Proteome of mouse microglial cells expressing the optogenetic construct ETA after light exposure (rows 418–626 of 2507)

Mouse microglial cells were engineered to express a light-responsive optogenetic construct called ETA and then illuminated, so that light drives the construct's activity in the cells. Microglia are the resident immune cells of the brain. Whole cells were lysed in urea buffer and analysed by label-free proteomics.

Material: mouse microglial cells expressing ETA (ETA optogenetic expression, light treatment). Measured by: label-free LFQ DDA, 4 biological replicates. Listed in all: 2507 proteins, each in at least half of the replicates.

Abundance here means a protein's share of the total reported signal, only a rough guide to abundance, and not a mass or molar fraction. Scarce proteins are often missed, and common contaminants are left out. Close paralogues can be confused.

418. Syncrip (Heterogeneous nuclear ribonucleoprotein Q) [Q7TMK9] | 0.042%
419. Cyrib (CYFIP-related Rac1 interactor B) [Q921M7] | 0.042%
420. Eif3g (Eukaryotic translation initiation factor 3 subunit G) [Q9Z1D1] | 0.041%
421. Etfa (Electron transfer flavoprotein subunit alpha, mitochondrial) [Q99LC5] | 0.041%
422. Rtn4 (Reticulon-4) [Q99P72] | 0.041%
423. Tufm (Elongation factor Tu, mitochondrial) [Q8BFR5] | 0.041%
424. Ddx24 (ATP-dependent RNA helicase DDX24) [Q9ESV0] | 0.041%
425. Psmd1 (26S proteasome non-ATPase regulatory subunit 1) [Q3TXS7] | 0.041%
426. Slc16a3 (Monocarboxylate transporter 4) [P57787] | 0.04%
427. Hnrnpa0 (Heterogeneous nuclear ribonucleoprotein A0) [Q9CX86] | 0.04%
428. Psmb6 (Proteasome subunit beta type-6) [Q60692] | 0.04%
429. Atp5pb (ATP synthase peripheral stalk subunit b, mitochondrial) [Q9CQQ7] | 0.04%
430. Sec13 (Protein SEC13 homolog) [Q9D1M0] | 0.04%
431. Sub1 (Activated RNA polymerase II transcriptional coactivator p15) [P11031] | 0.04%
432. Ppp2ca/Ppp2cb (Serine/threonine-protein phosphatase 2A catalytic subunit alpha isoform) [P63330] | 0.04%
433. Park7 (Parkinson disease protein 7 homolog) [Q99LX0] | 0.04%
434. Rpl36a (Large ribosomal subunit protein eL42) [P83882] | 0.04%
435. Psma3 (Proteasome subunit alpha type-3) [O70435] | 0.04%
436. Rab5c (Ras-related protein Rab-5C) [P35278] | 0.039%
437. Mapre2 (Microtubule-associated protein RP/EB family member 2) [Q8R001] | 0.039%
438. Fdps (Farnesyl pyrophosphate synthase) [Q920E5] | 0.039%
439. Rpl12 (Large ribosomal subunit protein uL11) [P35979] | 0.039%
440. Rps19 (Small ribosomal subunit protein eS19) [Q9CZX8] | 0.039%
441. Eif3l (Eukaryotic translation initiation factor 3 subunit L) [Q8QZY1] | 0.039%
442. Rrbp1 (Ribosome-binding protein 1) [Q99PL5] | 0.039%
443. Nip7 (60S ribosome subunit biogenesis protein NIP7 homolog) [Q9CXK8] | 0.039%
444. Gstp1 (Glutathione S-transferase P 1) [P19157] | 0.039%
445. Bax (Apoptosis regulator BAX) [Q07813] | 0.039%
446. Arl8b (ADP-ribosylation factor-like protein 8B) [Q9CQW2] | 0.039%
447. Tcof1 (Treacle protein) [O08784] | 0.039%
448. Phb1 (Prohibitin 1) [P67778] | 0.039%
449. Oasl1 (2'-5'-oligoadenylate synthase-like protein 1) [Q8VI94] | 0.038%
450. Mat2a (S-adenosylmethionine synthase isoform type-2) [Q3THS6] | 0.038%
451. Cand1 (Cullin-associated NEDD8-dissociated protein 1) [Q6ZQ38] | 0.038%
452. Psmb4 (Proteasome subunit beta type-4) [P99026] | 0.038%
453. Psmd12 (26S proteasome non-ATPase regulatory subunit 12) [Q9D8W5] | 0.038%
454. Ruvbl1 (RuvB-like 1) [P60122] | 0.038%
455. Xpo1 (Exportin-1) [Q6P5F9] | 0.038%
456. Top1 (DNA topoisomerase 1) [Q04750] | 0.038%
457. Eif1a (Eukaryotic translation initiation factor 1A) [Q60872] | 0.038%
458. Mcm2 (DNA replication licensing factor MCM2) [P97310] | 0.038%
459. G3bp1 (Ras GTPase-activating protein-binding protein 1) [P97855] | 0.038%
460. Paics (Bifunctional phosphoribosylaminoimidazole carboxylase/phosphoribosylaminoimidazole succinocarboxamide synthetase) [Q9DCL9] | 0.038%
461. Metap2 (Methionine aminopeptidase 2) [O08663] | 0.037%
462. Psmd13 (26S proteasome non-ATPase regulatory subunit 13) [Q9WVJ2] | 0.037%
463. Ctsd (Cathepsin D) [P18242] | 0.037%
464. Fabp3 (Fatty acid-binding protein, heart) [P11404] | 0.037%
465. Supt16h (FACT complex subunit SPT16) [Q920B9] | 0.037%
466. Slc3a2 (Amino acid transporter heavy chain SLC3A2) [P10852] | 0.037%
467. Plin3 (Perilipin-3) [Q9DBG5] | 0.037%
468. Sars1 (Serine--tRNA ligase, cytoplasmic) [P26638] | 0.037%
469. Rnps1 (RNA-binding protein with serine-rich domain 1) [Q99M28] | 0.037%
470. Eif5 (Eukaryotic translation initiation factor 5) [P59325] | 0.037%
471. Gtpbp4 (GTP-binding protein 4) [Q99ME9] | 0.037%
472. Kars1 (Lysine--tRNA ligase) [Q99MN1] | 0.037%
473. Tle2/Tle1/Tle3/… (Transducin-like enhancer protein 2) [Q9WVB2] | 0.037%
474. Hint1 (Adenosine 5'-monophosphoramidase HINT1) [P70349] | 0.037%
475. Dynll2 (Dynein light chain 2, cytoplasmic) [Q9D0M5] | 0.037%
476. Gars1 (Glycine--tRNA ligase) [Q9CZD3] | 0.037%
477. Ptbp1 (Polypyrimidine tract-binding protein 1) [P17225] | 0.036%
478. Ganab (Neutral alpha-glucosidase AB) [Q8BHN3] | 0.036%
479. Cbx3 (Chromobox protein homolog 3) [P23198] | 0.036%
480. Sumo1 (Small ubiquitin-related modifier 1) [P63166] | 0.036%
481. Ddx18 (ATP-dependent RNA helicase DDX18) [Q8K363] | 0.036%
482. Snrpd2 (Small nuclear ribonucleoprotein Sm D2) [P62317] | 0.036%
483. Pafah1b1 (Platelet-activating factor acetylhydrolase IB subunit beta) [P63005] | 0.036%
484. Lbr (Delta(14)-sterol reductase LBR) [Q3U9G9] | 0.036%
485. Dstn (Destrin) [Q9R0P5] | 0.036%
486. Mthfd1 (C-1-tetrahydrofolate synthase, cytoplasmic) [Q922D8] | 0.036%
487. S100a11 (Protein S100-A11) [P50543] | 0.036%
488. Sae1 (SUMO-activating enzyme subunit 1) [Q9R1T2] | 0.035%
489. Psmb3 (Proteasome subunit beta type-3) [Q9R1P1] | 0.035%
490. Srsf6 (Serine/arginine-rich splicing factor 6) [Q3TWW8] | 0.035%
491. Tsr1 (Pre-rRNA-processing protein TSR1 homolog) [Q5SWD9] | 0.035%
492. Ipo7 (Importin-7) [Q9EPL8] | 0.035%
493. Fasn (Fatty acid synthase) [P19096] | 0.035%
494. Gnb2 (Guanine nucleotide-binding protein G(I)/G(S)/G(T) subunit beta-2) [P62880] | 0.035%
495. Vps35 (Vacuolar protein sorting-associated protein 35) [Q9EQH3] | 0.035%
496. Lonp1 (Lon protease homolog, mitochondrial) [Q8CGK3] | 0.035%
497. Dpysl2 (Dihydropyrimidinase-related protein 2) [O08553] | 0.034%
498. Cacybp (Calcyclin-binding protein) [Q9CXW3] | 0.034%
499. Cfdp1 (Craniofacial development protein 1) [O88271] | 0.034%
500. Mars1 (Methionine--tRNA ligase, cytoplasmic) [Q68FL6] | 0.034%
501. Snd1 (Staphylococcal nuclease domain-containing protein 1) [Q78PY7] | 0.034%
502. Rnpep (Aminopeptidase B) [Q8VCT3] | 0.034%
503. Lyar (Cell growth-regulating nucleolar protein) [Q08288] | 0.034%
504. Ranbp1 (Ran-specific GTPase-activating protein) [P34022] | 0.034%
505. Ide (Insulin-degrading enzyme) [Q9JHR7] | 0.034%
506. Atp1b3 (Sodium/potassium-transporting ATPase subunit beta-3) [P97370] | 0.034%
507. Trap1 (Heat shock protein 75 kDa, mitochondrial) [Q9CQN1] | 0.034%
508. Cdk1 (Cyclin-dependent kinase 1) [P11440] | 0.034%
509. Anp32e (Acidic leucine-rich nuclear phosphoprotein 32 family member E) [P97822] | 0.034%
510. Rps21 (Small ribosomal subunit protein eS21) [Q9CQR2] | 0.034%
511. Srrm1 (Serine/arginine repetitive matrix protein 1) [Q52KI8] | 0.034%
512. Tp53 (Cellular tumor antigen p53) [P02340] | 0.034%
513. Mfge8 (Lactadherin) [P21956] | 0.033%
514. Psmb8 (Proteasome subunit beta type-8) [P28063] | 0.033%
515. Ppid (Peptidyl-prolyl cis-trans isomerase D) [Q9CR16] | 0.033%
516. Srsf10 (Serine/arginine-rich splicing factor 10) [Q9R0U0] | 0.033%
517. Pdxk (Pyridoxal kinase) [Q8K183] | 0.033%
518. Atp6v0d1 (V-type proton ATPase subunit d 1) [P51863] | 0.033%
519. Sfpq (Splicing factor, proline- and glutamine-rich) [Q8VIJ6] | 0.033%
520. Stap1 (Signal-transducing adaptor protein 1) [Q9JM90] | 0.033%
521. Baz1a (Bromodomain adjacent to zinc finger domain protein 1A) [O88379] | 0.033%
522. Tnpo1 (Transportin-1) [Q8BFY9] | 0.033%
523. Lmnb1 (Lamin-B1) [P14733] | 0.033%
524. Prmt1 (Protein arginine N-methyltransferase 1) [Q9JIF0] | 0.033%
525. Lrpprc (Leucine-rich PPR motif-containing protein, mitochondrial) [Q6PB66] | 0.033%
526. Degs1 (Sphingolipid delta(4)-desaturase DES1) [O09005] | 0.033%
527. Rpl22l1 (Ribosomal protein eL22-like 1) [Q9D7S7] | 0.033%
528. Tecr (Very-long-chain enoyl-CoA reductase) [Q9CY27] | 0.033%
529. Timm44 (Mitochondrial import inner membrane translocase subunit TIM44) [O35857] | 0.033%
530. Eps8 (Epidermal growth factor receptor kinase substrate 8) [Q08509] | 0.033%
531. Oat (Ornithine aminotransferase, mitochondrial) [P29758] | 0.033%
532. Gls (Glutaminase kidney isoform, mitochondrial) [D3Z7P3] | 0.033%
533. Pnp (Purine nucleoside phosphorylase) [P23492] | 0.033%
534. Hnrnph2 (Heterogeneous nuclear ribonucleoprotein H2) [P70333] | 0.032%
535. Rhoa/Rhoc (Transforming protein RhoA) [Q9QUI0] | 0.032%
536. Tpm3 (Tropomyosin alpha-3 chain) [P21107] | 0.032%
537. Acadl (Long-chain specific acyl-CoA dehydrogenase, mitochondrial) [P51174] | 0.032%
538. Nop16 (Nucleolar protein 16) [Q9CPT5] | 0.032%
539. Rnh1 (Ribonuclease inhibitor) [Q91VI7] | 0.032%
540. Anxa6 (Annexin A6) [P14824] | 0.032%
541. Tmco1 (Calcium load-activated calcium channel) [Q921L3] | 0.032%
542. Nampt (Nicotinamide phosphoribosyltransferase) [Q99KQ4] | 0.031%
543. Pfkl (ATP-dependent 6-phosphofructokinase, liver type) [P12382] | 0.031%
544. Tagln2 (Transgelin-2) [Q9WVA4] | 0.031%
545. Ruvbl2 (RuvB-like 2) [Q9WTM5] | 0.031%
546. Srp68 (Signal recognition particle subunit SRP68) [Q8BMA6] | 0.031%
547. Anxa4 (Annexin A4) [P97429] | 0.031%
548. Ctsa (Lysosomal protective protein) [P16675] | 0.031%
549. Clic1 (Chloride intracellular channel protein 1) [Q9Z1Q5] | 0.031%
550. Srp14 (Signal recognition particle 14 kDa protein) [P16254] | 0.031%
551. Bclaf1 (Bcl-2-associated transcription factor 1) [Q8K019] | 0.031%
552. Umps (Uridine 5'-monophosphate synthase) [P13439] | 0.031%
553. Llph (Protein LLP homolog) [Q9D945] | 0.03%
554. Sf3b3 (Splicing factor 3B subunit 3) [Q921M3] | 0.03%
555. Copg1 (Coatomer subunit gamma-1) [Q9QZE5] | 0.03%
556. Ppp4c (Serine/threonine-protein phosphatase 4 catalytic subunit) [P97470] | 0.03%
557. Pds5b (Sister chromatid cohesion protein PDS5 homolog B) [Q4VA53] | 0.03%
558. Rab11b/Rab11a (Ras-related protein Rab-11B) [P46638] | 0.03%
559. Hnrnpd (Heterogeneous nuclear ribonucleoprotein D0) [Q60668] | 0.03%
560. Ssrp1 (FACT complex subunit SSRP1) [Q08943] | 0.03%
561. Suclg1 (Succinate--CoA ligase [ADP/GDP-forming] subunit alpha, mitochondrial) [Q9WUM5] | 0.03%
562. Copb1 (Coatomer subunit beta) [Q9JIF7] | 0.03%
563. Slc25a11 (Mitochondrial 2-oxoglutarate/malate carrier protein) [Q9CR62] | 0.03%
564. Mphosph10 (U3 small nucleolar ribonucleoprotein protein MPP10) [Q810V0] | 0.03%
565. Wdr43 (WD repeat-containing protein 43) [Q6ZQL4] | 0.03%
566. Vps29 (Vacuolar protein sorting-associated protein 29) [Q9QZ88] | 0.03%
567. Slc25a12 (Electrogenic aspartate/glutamate antiporter SLC25A12, mitochondrial) [Q8BH59] | 0.03%
568. Ddb1 (DNA damage-binding protein 1) [Q3U1J4] | 0.03%
569. Glud1 (Glutamate dehydrogenase 1, mitochondrial) [P26443] | 0.03%
570. Wars1 (Tryptophan--tRNA ligase, cytoplasmic) [P32921] | 0.029%
571. Ralb (Ras-related protein Ral-B) [Q9JIW9] | 0.029%
572. Nol7 (U3 small nucleolar RNA-associated protein NOL7) [Q9D7Z3] | 0.029%
573. Capzb (F-actin-capping protein subunit beta) [P47757] | 0.029%
574. Cad (Multifunctional protein CAD) [B2RQC6] | 0.029%
575. Spcs2 (Signal peptidase complex subunit 2) [Q9CYN2] | 0.029%
576. Psmc2 (26S proteasome regulatory subunit 7) [P46471] | 0.029%
577. Pdhb (Pyruvate dehydrogenase E1 component subunit beta, mitochondrial) [Q9D051] | 0.029%
578. Arcn1 (Coatomer subunit delta) [Q5XJY5] | 0.029%
579. Pycr2 (Pyrroline-5-carboxylate reductase 2) [Q922Q4] | 0.029%
580. Psmb7 (Proteasome subunit beta type-7) [P70195] | 0.029%
581. Fh (Fumarate hydratase, mitochondrial) [P97807] | 0.029%
582. Rbbp4 (Histone-binding protein RBBP4) [Q60972] | 0.029%
583. Smarca5 (SWI/SNF-related matrix-associated actin-dependent regulator of chromatin subfamily A member 5) [Q91ZW3] | 0.029%
584. Ywhaq (14-3-3 protein theta) [P68254] | 0.029%
585. Psme2 (Proteasome activator complex subunit 2) [P97372] | 0.029%
586. Usp14 (Ubiquitin carboxyl-terminal hydrolase 14) [Q9JMA1] | 0.029%
587. Cyb5b (Cytochrome b5 type B) [Q9CQX2] | 0.029%
588. Eif4e (Eukaryotic translation initiation factor 4E) [P63073] | 0.029%
589. Abracl (Costars family protein ABRACL) [Q4KML4] | 0.029%
590. Mcm7 (DNA replication licensing factor MCM7) [Q61881] | 0.029%
591. Sun2 (SUN domain-containing protein 2) [Q8BJS4] | 0.028%
592. Elavl1 (ELAV-like protein 1) [P70372] | 0.028%
593. Tomm40 (Mitochondrial import receptor subunit TOM40 homolog) [Q9QYA2] | 0.028%
594. Hdac1 (Histone deacetylase 1) [O09106] | 0.028%
595. Lman1 (Protein ERGIC-53) [Q9D0F3] | 0.028%
596. Myo5a (Unconventional myosin-Va) [Q99104] | 0.028%
597. Nt5c2 (Cytosolic purine 5'-nucleotidase) [Q3V1L4] | 0.028%
598. Ddx56 (Probable ATP-dependent RNA helicase DDX56) [Q9D0R4] | 0.028%
599. Pmpcb (Mitochondrial-processing peptidase subunit beta) [Q9CXT8] | 0.028%
600. Hnrnpl (Heterogeneous nuclear ribonucleoprotein L) [Q8R081] | 0.028%
601. Prpf31 (U4/U6 small nuclear ribonucleoprotein Prp31) [Q8CCF0] | 0.028%
602. Prep (Prolyl endopeptidase) [Q9QUR6] | 0.028%
603. Rcc1 (Regulator of chromosome condensation) [Q8VE37] | 0.028%
604. Rbm39 (RNA-binding protein 39) [Q8VH51] | 0.028%
605. Iars1 (Isoleucine--tRNA ligase, cytoplasmic) [Q8BU30] | 0.028%
606. Vps26a (Vacuolar protein sorting-associated protein 26A) [P40336] | 0.028%
607. Copa (Coatomer subunit alpha) [Q8CIE6] | 0.028%
608. Dnttip2 (Deoxynucleotidyltransferase terminal-interacting protein 2) [Q8R2M2] | 0.028%
609. Bop1 (Ribosome biogenesis protein BOP1) [P97452] | 0.028%
610. Aars1 (Alanine--tRNA ligase, cytoplasmic) [Q8BGQ7] | 0.028%
611. Aldh18a1 (Delta-1-pyrroline-5-carboxylate synthase) [Q9Z110] | 0.028%
612. Ero1a (ERO1-like protein alpha) [Q8R180] | 0.028%
613. Idh3a (Isocitrate dehydrogenase [NAD] subunit alpha, mitochondrial) [Q9D6R2] | 0.028%
614. Ctps1 (CTP synthase 1) [P70698] | 0.028%
615. Alyref (THO complex subunit 4) [O08583] | 0.028%
616. Rps29 (Small ribosomal subunit protein uS14) [P62274] | 0.028%
617. Rab1b (Ras-related protein Rab-1B) [Q9D1G1] | 0.027%
618. Psma4 (Proteasome subunit alpha type-4) [Q9R1P0] | 0.027%
619. Capza1 (F-actin-capping protein subunit alpha-1) [P47753] | 0.027%
620. Wdr77 (Methylosome protein WDR77) [Q99J09] | 0.027%
621. Eif2a (Eukaryotic translation initiation factor 2A) [Q8BJW6] | 0.027%
622. Nasp (Nuclear autoantigenic sperm protein) [Q99MD9] | 0.027%
623. Magoh/Magohb (Protein mago nashi homolog) [P61327] | 0.027%
624. Nmt1 (Glycylpeptide N-tetradecanoyltransferase 1) [O70310] | 0.027%
625. Rac1/Rac3 (Ras-related C3 botulinum toxin substrate 1) [P63001] | 0.027%
626. Flna (Filamin-A) [Q8BTM8] | 0.027%